## rpl17 60S ribosomal protein L17, Salmo salar

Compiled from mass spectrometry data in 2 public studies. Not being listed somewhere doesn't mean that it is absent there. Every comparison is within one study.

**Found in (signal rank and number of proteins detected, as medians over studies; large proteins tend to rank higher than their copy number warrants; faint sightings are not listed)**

pituitary gland  rank 470 of 9400 (1 study)
skin mucus  rank 160 of 860 (1 study)
telencephalon  rank 1200 of 9700 (1 study)
optic tectum  rank 3400 of 9400 (1 study)
cerebellum  rank 3900 of 9300 (1 study)